== Arabidopsis thaliana At1g51650 ATP synthase subunit epsilon, mitochondrial ==

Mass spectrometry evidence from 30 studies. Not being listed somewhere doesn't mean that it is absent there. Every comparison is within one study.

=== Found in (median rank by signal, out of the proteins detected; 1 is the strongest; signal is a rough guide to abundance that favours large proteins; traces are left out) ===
- embryo	no. 340 of 1900 (1 study)
- cell suspension culture	no. 1000 of 4800 (1 study)
- cultured cells	no. 1600 of 5100 (2 studies, 1200 to 1900)
- whole plant	no. 1700 of 4900 (3 studies, 1600 to 2400)
- leaf	no. 1400 of 3200 (5 studies, 1100 to 1500)
- seedling	no. 1600 of 4200 (10 studies, middle half 1200 to 2000)
- root	no. 2400 of 7100 (4 studies, 730 to 3300)
- seed	no. 3100 of 7800 (1 study)
- shoot	no. 2700 of 5000 (2 studies, 1300 to 4100)

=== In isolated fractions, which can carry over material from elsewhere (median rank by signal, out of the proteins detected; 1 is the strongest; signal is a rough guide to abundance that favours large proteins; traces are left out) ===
- root, plasma membrane	no. 430 of 4800 (1 study)
- pollen, mitochondria	no. 240 of 880 (1 study)

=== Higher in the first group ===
- lon1-1 mutant vs wild type Col-0 [8-day-old dark-grown seedlings of Arabidopsis thaliana]: 1.5x (n=3)
- light-grown vs dark-grown [Arabidopsis thaliana cell suspension cultures]: 1.6x (n=4)

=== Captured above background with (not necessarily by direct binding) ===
- IMTACT affinity-purified vs crude mitochondrial fraction, flower buds [mitochondria from flower buds of Arabidopsis thaliana expressing the IMTACT construct]: 2x (n=4)
- MTF BirA mitochondrial pull-down vs wild-type control pull-down [streptavidin pull-downs of mitochondria from Arabidopsis thaliana root cell cultures]: 2.3x (n=3)
- mRACE pull-down of MTF-labelled mitochondria vs wild-type negative control, root cultures [mRACE affinity purifications from Arabidopsis thaliana root cultures]: 2.2x (n=3)